**HSPA12A (Heat shock protein family A (Hsp70) member 12A), Chlorocebus sabaeus**

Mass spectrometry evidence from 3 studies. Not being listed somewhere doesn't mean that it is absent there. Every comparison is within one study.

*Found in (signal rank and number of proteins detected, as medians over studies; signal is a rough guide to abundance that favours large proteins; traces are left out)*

* COS-7 cells | no. 3000 of 7900 (1 study)
* Vero E6 cells | no. 3200 of 5100 (2 studies, 2500 to 3900)
* Vero E6 cells (Chlorocebus sabaeus with Severe acute respiratory syndrome coronavirus 2) | no. 4100 of 6100 (1 study)